## Fatty acids in mitochondria of FADS2-knockout versus wild-type human U2OS cells

FADS2 encodes the delta-6 fatty acid desaturase, which turns linoleic acid into gamma-linolenic acid (18:3) on the way to dihomo-gamma-linolenic (20:3) and arachidonic acids. A FADS2 knockout of U2OS osteosarcoma cells was made by CRISPR editing and compared with the parental cells under normal culture. Crude mitochondria were isolated, and fatty acids released by alkaline hydrolysis were measured by liquid chromatography–tandem mass spectrometry.

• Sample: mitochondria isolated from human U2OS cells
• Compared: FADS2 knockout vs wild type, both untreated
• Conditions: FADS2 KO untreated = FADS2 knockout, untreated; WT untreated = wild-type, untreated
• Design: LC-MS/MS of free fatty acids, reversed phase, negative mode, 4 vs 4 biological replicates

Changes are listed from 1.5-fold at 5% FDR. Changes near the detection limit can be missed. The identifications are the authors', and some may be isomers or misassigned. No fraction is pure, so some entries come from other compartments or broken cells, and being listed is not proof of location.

Of 15 compounds compared, none was higher and 3 lower in “FADS2 KO untreated” than in “WT untreated”.

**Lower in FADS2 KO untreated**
{"Name": "FA 14:1", "Fold change": "5.2x", "Same direction in": "4/4"}
{"Name": "FA 20:3", "Fold change": "4.3x", "Same direction in": "4/4"}
{"Name": "FA 18:3", "Fold change": "3.6x", "Same direction in": "4/4"}

The drops in 18:3 and 20:3 fit loss of delta-6 desaturation. The fall in 14:1 has no obvious link to FADS2 and may reflect differences between the knockout line and its parent.